== Rhizobium favelukesii Rhamnose ABC transporter, rhamnose-binding protein (LPU83_pLPU83d_1549) ==

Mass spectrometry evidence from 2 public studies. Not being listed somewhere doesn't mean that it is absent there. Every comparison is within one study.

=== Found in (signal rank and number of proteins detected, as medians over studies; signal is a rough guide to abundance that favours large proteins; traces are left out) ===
• cultured cells; #120 of 3300 (1 study)

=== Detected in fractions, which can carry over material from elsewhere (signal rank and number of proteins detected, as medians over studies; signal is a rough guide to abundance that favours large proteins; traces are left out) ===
• cultured cells, culture medium; #15 of 1000 (1 study)
• cultured cells, cytosol; #450 of 1800 (1 study)

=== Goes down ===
• acid stress (pH 4.6) vs neutral pH 7 — cytosolic protein fraction of Rhizobium favelukesii LPU83 cultures — 3× (n=3)